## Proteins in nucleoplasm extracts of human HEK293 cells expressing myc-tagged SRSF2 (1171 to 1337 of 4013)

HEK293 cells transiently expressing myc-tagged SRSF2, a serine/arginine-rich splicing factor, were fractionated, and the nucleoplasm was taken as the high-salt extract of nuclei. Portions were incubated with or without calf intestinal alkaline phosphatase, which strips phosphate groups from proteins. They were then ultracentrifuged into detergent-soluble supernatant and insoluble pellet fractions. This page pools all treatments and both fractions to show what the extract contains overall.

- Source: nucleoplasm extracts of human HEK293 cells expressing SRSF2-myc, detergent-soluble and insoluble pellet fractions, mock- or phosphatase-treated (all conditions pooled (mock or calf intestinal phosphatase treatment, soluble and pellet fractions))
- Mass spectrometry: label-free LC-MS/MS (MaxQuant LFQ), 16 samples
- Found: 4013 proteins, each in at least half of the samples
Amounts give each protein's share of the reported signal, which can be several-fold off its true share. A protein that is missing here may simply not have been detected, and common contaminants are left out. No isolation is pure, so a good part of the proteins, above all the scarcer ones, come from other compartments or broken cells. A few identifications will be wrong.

NADH dehydrogenase [ubiquinone] 1 alpha subcomplex assembly factor 3 (NDUFAF3) [Q9BU61]: 0.015%, usual location: nucleus and mitochondrion; NADPH-dependent 3-demethoxyubiquinone 3-hydroxylase, mitochondrial (COQ7) [Q99807]: 0.015%, usual location: mitochondrion and nucleus; Carnitine O-palmitoyltransferase 2, mitochondrial (CPT2) [P23786]: 0.015%, usual location: mitochondrion; F-box-like/WD repeat-containing protein TBL1XR1 (TBL1XR1) [Q9BZK7]: 0.015%, usual location: nucleus; Structural maintenance of chromosomes protein 2 (SMC2) [O95347]: 0.015%, usual location: nucleus and cytoplasm; Serine palmitoyltransferase 1 (SPTLC1) [O15269]: 0.014%, usual location: endoplasmic reticulum; FAST kinase domain-containing protein 2, mitochondrial (FASTKD2) [Q9NYY8]: 0.014%, usual location: mitochondrion; Actin-related protein 2/3 complex subunit 2 (ARPC2) [O15144]: 0.014%, usual location: cytoplasm and cytoskeleton; Protein FAM50A (FAM50A) [Q14320]: 0.014%, usual location: nucleus; Probable rRNA-processing protein EBP2 (EBNA1BP2) [Q99848]: 0.014%, usual location: nucleus and nucleolus; Mannosyl-oligosaccharide glucosidase (MOGS) [Q13724]: 0.014%, usual location: endoplasmic reticulum; Peptidyl-prolyl cis-trans isomerase FKBP10 (FKBP10) [Q96AY3]: 0.014%, usual location: endoplasmic reticulum; Glutathione peroxidase 1 (GPX1) [P07203]: 0.014%, usual location: cytoplasm and mitochondrion; Small ribosomal subunit protein mS39 (PTCD3) [Q96EY7]: 0.014%, usual location: mitochondrion; PRA1 family protein 2 (PRAF2) [O60831]: 0.014%, usual location: endosome membrane; G-patch domain and KOW motifs-containing protein (GPKOW) [Q92917]: 0.014%, usual location: nucleus; Asparagine--tRNA ligase, cytoplasmic (NARS1) [O43776]: 0.014%, usual location: cytoplasm; Desmoglein-2 (DSG2) [Q14126]: 0.014%, usual location: cell membrane and cell junction; SWI/SNF-related matrix-associated actin-dependent regulator of chromatin subfamily B member 1 (SMARCB1) [Q12824]: 0.014%, usual location: nucleus; Proteasome subunit alpha type-6 (PSMA6) [P60900]: 0.014%, usual location: cytoplasm and nucleus; B-cell CLL/lymphoma 7 protein family member A (BCL7A) [Q4VC05]: 0.014%.
Growth factor receptor-bound protein 2 (GRB2) [P62993]: 0.014%, usual location: nucleus and cytoplasm; Actin-related protein 2/3 complex subunit 3 (ARPC3) [O15145]: 0.014%, usual location: cytoplasm and cytoskeleton; Msx2-interacting protein (SPEN) [Q96T58]: 0.014%, usual location: nucleus; Iron-sulfur cluster assembly factor IBA57, mitochondrial (IBA57) [Q5T440]: 0.014%, usual location: mitochondrion; Beta-hexosaminidase subunit alpha (HEXA) [P06865]: 0.014%, usual location: lysosome; Heat shock 70 kDa protein 4L (HSPA4L) [O95757]: 0.014%, usual location: cytoplasm and nucleus; Destrin (DSTN) [P60981]: 0.014%; Cation-dependent mannose-6-phosphate receptor (M6PR) [P20645]: 0.014%, usual location: lysosome; Clathrin interactor 1 (CLINT1) [Q14677]: 0.014%, usual location: cytoplasm and perinuclear region; Succinyl-CoA:3-ketoacid coenzyme A transferase 1, mitochondrial (OXCT1) [P55809]: 0.014%, usual location: mitochondrion; Centromere protein F (CENPF) [P49454]: 0.014%, usual location: cytoplasm and perinuclear region; Voltage-gated monoatomic cation channel TMEM109 (TMEM109) [Q9BVC6]: 0.014%, usual location: nucleus and endoplasmic reticulum; Alanine--tRNA ligase, cytoplasmic (AARS1) [P49588]: 0.014%, usual location: cytoplasm and nucleus; AT-rich interactive domain-containing protein 3B (ARID3B) [Q8IVW6]: 0.014%, usual location: nucleus; Small ribosomal subunit protein mS34 (MRPS34) [P82930]: 0.014%, usual location: mitochondrion; ATP synthase mitochondrial F1 complex assembly factor 1 (ATPAF1) [Q5TC12]: 0.014%, usual location: mitochondrion; Quinone oxidoreductase (CRYZ) [Q08257]: 0.014%, usual location: cytoplasm; Ubiquitin-conjugating enzyme E2 A (UBE2A) [P49459]: 0.014%, usual location: late endosome and lysosome; Cytochrome b-c1 complex subunit 2, mitochondrial (UQCRC2) [P22695]: 0.014%, usual location: mitochondrion; Multifunctional methyltransferase subunit TRM112-like protein (TRMT112) [Q9UI30]: 0.014%, usual location: nucleus and nucleoplasm; NADPH--cytochrome P450 reductase (POR) [P16435]: 0.014%, usual location: endoplasmic reticulum.
Cytoplasmic dynein 1 heavy chain 1 (DYNC1H1) [Q14204]: 0.014%, usual location: cytoplasm and cytoskeleton; Golgi resident protein GCP60 (ACBD3) [Q9H3P7]: 0.014%, usual location: Golgi and mitochondrion; Very-long-chain 3-oxoacyl-CoA reductase (HSD17B12) [Q53GQ0]: 0.014%, usual location: endoplasmic reticulum; Tyrosine-protein phosphatase non-receptor type 1 (PTPN1) [P18031]: 0.014%, usual location: endoplasmic reticulum; Low molecular weight phosphotyrosine protein phosphatase (ACP1) [P24666]: 0.014%, usual location: cytoplasm; COMM domain-containing protein 8 (COMMD8) [Q9NX08]: 0.014%, usual location: cytoplasm and nucleus; U3 small nucleolar RNA-associated protein 25 homolog (UTP25) [Q68CQ4]: 0.014%, usual location: nucleus and nucleolus; Protein dpy-30 homolog (DPY30) [Q9C005]: 0.014%, usual location: nucleus and Golgi; Protein transport protein Sec61 subunit beta (SEC61B) [P60468]: 0.014%, usual location: endoplasmic reticulum; Succinate dehydrogenase [ubiquinone] iron-sulfur subunit, mitochondrial (SDHB) [P21912]: 0.014%, usual location: mitochondrion; Glutamine--tRNA ligase (QARS1) [P47897]: 0.014%, usual location: cytoplasm and cytosol; NADPH:adrenodoxin oxidoreductase, mitochondrial (FDXR) [P22570]: 0.014%, usual location: mitochondrion; DNA/RNA-binding protein KIN17 (KIN) [O60870]: 0.014%, usual location: nucleus and cytoplasm; 26S proteasome non-ATPase regulatory subunit 1 (PSMD1) [Q99460]: 0.014%; 26S proteasome regulatory subunit 6B (PSMC4) [P43686]: 0.014%, usual location: cytoplasm and nucleus; Large ribosomal subunit protein mL55 (MRPL55) [Q7Z7F7]: 0.014%, usual location: mitochondrion; Methylmalonate-semialdehyde/malonate-semialdehyde dehydrogenase [acylating], mitochondrial (ALDH6A1) [Q02252]: 0.014%, usual location: mitochondrion; Peptidyl-prolyl cis-trans isomerase G (PPIG) [Q13427]: 0.014%, usual location: nucleus; DNA methyltransferase 1-associated protein 1 (DMAP1) [Q9NPF5]: 0.014%, usual location: nucleus and cytoplasm; Cell division control protein 42 homolog (CDC42) [P60953]: 0.014%, usual location: cell membrane and cytoplasm; Peptidyl-prolyl cis-trans isomerase-like 4 (PPIL4) [Q8WUA2]: 0.014%, usual location: nucleus.
Enhancer of mRNA-decapping protein 4 (EDC4) [Q6P2E9]: 0.014%, usual location: cytoplasm and p-body; Vesicle-associated membrane protein-associated protein A (VAPA) [Q9P0L0]: 0.014%, usual location: endoplasmic reticulum and cell membrane; Huntingtin-interacting protein K (HYPK) [Q9NX55]: 0.014%, usual location: nucleus and cytoplasm; Transmembrane emp24 domain-containing protein 2 (TMED2) [Q15363]: 0.014%, usual location: cytoplasmic vesicle membrane and cytoplasmic vesicle; 26S proteasome non-ATPase regulatory subunit 7 (PSMD7) [P51665]: 0.013%; Neuroblast differentiation-associated protein AHNAK (AHNAK) [Q09666]: 0.013%, usual location: nucleus; rRNA methyltransferase 3, mitochondrial (MRM3) [Q9HC36]: 0.013%, usual location: mitochondrion; ATP synthase peripheral stalk subunit b, mitochondrial (ATP5PB) [P24539]: 0.013%, usual location: mitochondrion; Translin (TSN) [Q15631]: 0.013%, usual location: cytoplasm and nucleus; Early endosome antigen 1 (EEA1) [Q15075]: 0.013%, usual location: cytoplasm and early endosome membrane; Gamma-aminobutyric acid receptor-associated protein-like 2 (GABARAPL2) [P60520]: 0.013%, usual location: cytoplasmic vesicle and autophagosome; Probable ATP-dependent RNA helicase DDX52 (DDX52) [Q9Y2R4]: 0.013%, usual location: nucleus and nucleolus; Zinc finger protein 830 (ZNF830) [Q96NB3]: 0.013%, usual location: nucleus and chromosome; Sorting nexin-4 (SNX4) [O95219]: 0.013%, usual location: early endosome membrane; NADH-ubiquinone oxidoreductase 75 kDa subunit, mitochondrial (NDUFS1) [P28331]: 0.013%, usual location: mitochondrion; Sentrin-specific protease 3 (SENP3) [Q9H4L4]: 0.013%, usual location: nucleus and nucleolus; Proteasome subunit alpha type-3 (PSMA3) [P25788]: 0.013%, usual location: cytoplasm and nucleus; Mortality factor 4-like protein 2 (MORF4L2) [Q15014]: 0.013%, usual location: nucleus; Parathymosin (PTMS) [P20962]: 0.013%; Merlin (NF2) [P35240]: 0.013%, usual location: cell projection and filopodium membrane; Short/branched chain specific acyl-CoA dehydrogenase, mitochondrial (ACADSB) [P45954]: 0.013%, usual location: mitochondrion.
Transcriptional repressor CTCF (CTCF) [P49711]: 0.013%, usual location: nucleus and nucleoplasm; Nitric oxide synthase-interacting protein (NOSIP) [Q9Y314]: 0.013%, usual location: cytoplasm and nucleus; Zinc finger CCCH domain-containing protein 15 (ZC3H15) [Q8WU90]: 0.013%, usual location: cytoplasm and nucleus; BTB/POZ domain-containing protein KCTD12 (KCTD12) [Q96CX2]: 0.013%, usual location: presynaptic cell membrane and postsynaptic cell membrane; FMR1-interacting protein NUFIP2 (NUFIP2) [Q7Z417]: 0.013%, usual location: nucleus and cytoplasm; DNA-directed RNA polymerases I and III subunit RPAC2 (POLR1D) [P0DPB6]: 0.013%, usual location: nucleus and nucleolus; Transcriptional repressor p66-alpha (GATAD2A) [Q86YP4]: 0.013%, usual location: nucleus and chromosome; Double-stranded RNA-specific adenosine deaminase (ADAR) [P55265]: 0.013%, usual location: cytoplasm and nucleus; Acyl-CoA-binding protein (DBI) [P07108]: 0.013%, usual location: endoplasmic reticulum and Golgi; Coatomer subunit delta (ARCN1) [P48444]: 0.013%, usual location: cytoplasm and Golgi; 26S proteasome non-ATPase regulatory subunit 6 (PSMD6) [Q15008]: 0.013%; Cytochrome c oxidase subunit 2 (MT-CO2) [P00403]: 0.013%, usual location: mitochondrion; Catenin delta-1 (CTNND1) [O60716]: 0.013%, usual location: cell junction and adherens junction; ATP-dependent RNA helicase DDX18 (DDX18) [Q9NVP1]: 0.013%, usual location: nucleus and nucleolus; UDP-glucose:glycoprotein glucosyltransferase 1 (UGGT1) [Q9NYU2]: 0.013%, usual location: endoplasmic reticulum; ATP synthase peripheral stalk subunit OSCP, mitochondrial (ATP5PO) [P48047]: 0.013%, usual location: mitochondrion; Prolyl endopeptidase (PREP) [P48147]: 0.013%, usual location: cytoplasm; Programmed cell death 6-interacting protein (PDCD6IP) [Q8WUM4]: 0.013%, usual location: cytoplasm and cytosol; FAST kinase domain-containing protein 4 (TBRG4) [Q969Z0]: 0.013%, usual location: mitochondrion; NADH dehydrogenase [ubiquinone] iron-sulfur protein 3, mitochondrial (NDUFS3) [O75489]: 0.013%, usual location: mitochondrion; ATP-dependent RNA helicase DDX54 (DDX54) [Q8TDD1]: 0.013%, usual location: nucleus and nucleolus.
High mobility group nucleosome-binding domain-containing protein 3 (HMGN3) [Q15651]: 0.013%, usual location: nucleus; AP-1 complex subunit beta-1 (AP1B1) [Q10567]: 0.013%, usual location: Golgi and cytoplasmic vesicle; Testis-expressed protein 10 (TEX10) [Q9NXF1]: 0.013%, usual location: nucleus and nucleoplasm; Enoyl-CoA delta isomerase 1, mitochondrial (ECI1) [P42126]: 0.013%, usual location: mitochondrion; Glutaminase kidney isoform, mitochondrial (GLS) [O94925]: 0.013%, usual location: mitochondrion and cytoplasm; Ribosomal oxygenase 2 (RIOX2) [Q8IUF8]: 0.013%, usual location: nucleus and nucleolus; Peptidylprolyl isomerase domain and WD repeat-containing protein 1 (PPWD1) [Q96BP3]: 0.013%, usual location: nucleus; Transformation/transcription domain-associated protein (TRRAP) [Q9Y4A5]: 0.013%, usual location: nucleus; Synaptojanin-1 (SYNJ1) [O43426]: 0.013%, usual location: cytoplasm and perinuclear region; 2-oxoisovalerate dehydrogenase subunit beta, mitochondrial (BCKDHB) [P21953]: 0.013%, usual location: mitochondrion; COP9 signalosome complex subunit 6 (COPS6) [Q7L5N1]: 0.013%, usual location: nucleus and cytoplasm; Thymosin beta-10 (TMSB10) [P63313]: 0.013%, usual location: cytoplasm and cytoskeleton; SWI/SNF-related matrix-associated actin-dependent regulator of chromatin subfamily A containing DEAD/H box 1 (SMARCAD1) [Q9H4L7]: 0.013%, usual location: nucleus and chromosome; Small ribosomal subunit protein mS26 (MRPS26) [Q9BYN8]: 0.013%, usual location: mitochondrion; dCTP pyrophosphatase 1 (DCTPP1) [Q9H773]: 0.013%, usual location: mitochondrion and nucleus; Pre-mRNA-splicing factor 38B (PRPF38B) [Q5VTL8]: 0.013%, usual location: nucleus; MRG/MORF4L-binding protein (MRGBP) [Q9NV56]: 0.013%, usual location: nucleus; Cytoskeleton-associated protein 2 (CKAP2) [Q8WWK9]: 0.013%, usual location: cytoplasm and cytoskeleton; Spermidine synthase (SRM) [P19623]: 0.013%; Vinculin (VCL) [P18206]: 0.013%, usual location: cell membrane and cell junction; Large ribosomal subunit protein mL62 (MRPL58) [Q14197]: 0.013%, usual location: mitochondrion.
Prolyl 4-hydroxylase subunit alpha-1 (P4HA1) [P13674]: 0.013%, usual location: endoplasmic reticulum; 3-ketoacyl-CoA thiolase, mitochondrial (ACAA2) [P42765]: 0.012%, usual location: mitochondrion; Ribosome biogenesis protein BRX1 homolog (BRIX1) [Q8TDN6]: 0.012%, usual location: nucleus and nucleolus; 14 kDa phosphohistidine phosphatase (PHPT1) [Q9NRX4]: 0.012%, usual location: cytoplasm; Nuclear cap-binding protein subunit 3 (NCBP3) [Q53F19]: 0.012%, usual location: nucleus and cytoplasm; Origin recognition complex subunit 2 (ORC2) [Q13416]: 0.012%, usual location: nucleus; 2-oxoadipate dehydrogenase complex component E1 (DHTKD1) [Q96HY7]: 0.012%, usual location: mitochondrion; Purine nucleoside phosphorylase (PNP) [P00491]: 0.012%, usual location: cytoplasm; E3 ubiquitin-protein ligase RING2 (RNF2) [Q99496]: 0.012%, usual location: nucleus and cytoplasm; Cytochrome b-c1 complex subunit 7 (UQCRB) [P14927]: 0.012%, usual location: mitochondrion; Large ribosomal subunit protein mL48 (MRPL48) [Q96GC5]: 0.012%, usual location: mitochondrion; Large ribosomal subunit protein uL22m (MRPL22) [Q9NWU5]: 0.012%, usual location: mitochondrion; Glucose-6-phosphate isomerase (GPI) [P06744]: 0.012%, usual location: cytoplasm and secreted; Gamma-adducin (ADD3) [Q9UEY8]: 0.012%, usual location: cytoplasm and cytoskeleton; NF-kappa-B-repressing factor (NKRF) [O15226]: 0.012%, usual location: nucleus and nucleolus; Protein CUSTOS (CUSTOS) [Q96C57]: 0.012%, usual location: nucleus; 7-dehydrocholesterol reductase (DHCR7) [Q9UBM7]: 0.012%, usual location: endoplasmic reticulum; DnaJ homolog subfamily B member 11 (DNAJB11) [Q9UBS4]: 0.012%, usual location: endoplasmic reticulum; DnaJ homolog subfamily C member 7 (DNAJC7) [Q99615]: 0.012%, usual location: cytoplasm and nucleus; Histone-lysine N-methyltransferase EHMT1 (EHMT1) [Q9H9B1]: 0.012%, usual location: nucleus and chromosome; cAMP-dependent protein kinase type II-alpha regulatory subunit (PRKAR2A) [P13861]: 0.012%, usual location: cytoplasm and cell membrane.
Guanine nucleotide-binding protein G(s) subunit alpha isoforms XLas (GNAS) [Q5JWF2]: 0.012%, usual location: cell membrane and apical cell membrane; Leukotriene A-4 hydrolase (LTA4H) [P09960]: 0.012%, usual location: cytoplasm; Anaphase-promoting complex subunit 1 (ANAPC1) [Q9H1A4]: 0.012%; Sorting nexin-12 (SNX12) [Q9UMY4]: 0.012%, usual location: membrane; Charged multivesicular body protein 4b (CHMP4B) [Q9H444]: 0.012%, usual location: cytoplasm and cytosol; YLP motif-containing protein 1 (YLPM1) [P49750]: 0.012%, usual location: nucleus; Transcriptional repressor p66-beta (GATAD2B) [Q8WXI9]: 0.012%, usual location: nucleus and chromosome; AF4/FMR2 family member 4 (AFF4) [Q9UHB7]: 0.012%, usual location: nucleus and chromosome; Catechol O-methyltransferase (COMT) [P21964]: 0.012%, usual location: cytoplasm and cell membrane; Inhibitor of nuclear factor kappa-B kinase-interacting protein (IKBIP) [Q70UQ0]: 0.012%, usual location: endoplasmic reticulum; Kinesin-like protein KIF2A (KIF2A) [O00139]: 0.012%, usual location: cytoplasm and cytoskeleton; Homeobox protein cut-like 1 (CUX1) [P39880]: 0.012%, usual location: nucleus; Dynactin subunit 2 (DCTN2) [Q13561]: 0.012%, usual location: cytoplasm and cytoskeleton; Chromatin assembly factor 1 subunit B (CHAF1B) [Q13112]: 0.012%, usual location: nucleus and cytoplasm; Histone chaperone ASF1A (ASF1A) [Q9Y294]: 0.012%, usual location: nucleus and chromosome; Cyclin-K (CCNK) [O75909]: 0.012%, usual location: nucleus; UDP-N-acetylglucosamine--peptide N-acetylglucosaminyltransferase 110 kDa subunit (OGT) [O15294]: 0.012%, usual location: nucleus and cytoplasm; Transportin-2 (TNPO2) [O14787]: 0.012%, usual location: cytoplasm and nucleus; Nucleobindin-2 (NUCB2) [P80303]: 0.012%, usual location: Golgi and membrane; Pescadillo homolog (PES1) [O00541]: 0.012%, usual location: nucleus and nucleolus.